## CORO1B (Coronin) in Canis lupus [E2R7N5]

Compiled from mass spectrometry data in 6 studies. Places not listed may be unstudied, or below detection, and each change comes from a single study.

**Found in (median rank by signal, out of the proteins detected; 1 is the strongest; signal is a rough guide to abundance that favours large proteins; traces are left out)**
- mammary tumor  rank 180 of 2000 (1 study)
- SI-6 cells (Canis lupus familiaris with Influenza A virus)  rank 460 of 1300 (1 study)
- endothelial colony-forming cells  rank 1100 of 7200 (1 study)
- MDCK cells (Canis lupus familiaris with Influenza A virus)  rank 490 of 1300 (1 study)

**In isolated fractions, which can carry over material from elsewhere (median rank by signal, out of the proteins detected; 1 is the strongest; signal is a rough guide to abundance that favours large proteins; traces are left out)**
- duodenum, mucus  rank 290 of 3300 (1 study)
- distal colon, mucus  rank 330 of 3600 (1 study)
- jejunum, mucus  rank 410 of 3500 (1 study)
- ileum, mucus  rank 430 of 3100 (1 study)
- proximal colon, mucus  rank 460 of 3200 (1 study)
- cecum, mucus  rank 500 of 2700 (1 study)

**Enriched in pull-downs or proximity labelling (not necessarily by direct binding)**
- BirA*-Afadin fusions vs BirA* alone — streptavidin pull-downs of biotinylated proteins from MDCK T23 cells — 14x (n=2)
- Pals1-APEX2-EGFP with H2O2 (0 min) vs no-peroxide control — streptavidin pull-downs of APEX2 proximity-labelled proteins from MDCK-II cells — quantified only in Pals1 0 min (n=3)